Title: Ptcd2, Pentatricopeptide repeat-containing protein 2, mitochondrial, Rattus norvegicus

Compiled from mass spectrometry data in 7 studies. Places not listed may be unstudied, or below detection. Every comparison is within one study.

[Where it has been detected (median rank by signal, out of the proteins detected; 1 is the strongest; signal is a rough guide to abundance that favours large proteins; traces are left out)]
- heart; no. 2300 of 5500 (4 studies, 1300 to 2900)
- heart left ventricle; no. 2600 of 3900 (1 study)
- left ventricle; no. 3500 of 5400 (1 study)
- right ventricle; no. 3700 of 5300 (1 study)
- INS-1E cells; no. 6100 of 10000 (1 study)

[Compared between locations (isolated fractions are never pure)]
- Rattus norvegicus INS-1E cells | membrane fraction vs total lysate | 2-fold higher (n=3)